## PE P-18:1_20:0

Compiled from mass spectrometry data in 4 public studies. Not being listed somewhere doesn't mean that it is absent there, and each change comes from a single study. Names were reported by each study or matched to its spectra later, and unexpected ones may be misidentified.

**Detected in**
• cerebrum (Mus musculus)	2 studies
• feces (Mus musculus)	1 study
• spinal cord (Mus musculus)	1 study

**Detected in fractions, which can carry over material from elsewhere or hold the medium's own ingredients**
• frontal cortex, extracellular vesicles (Homo sapiens)	1 study

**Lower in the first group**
• cerebrum of adult CST fl/fl mice | sulfatide deficiency vs control | 1.7-fold (n=6)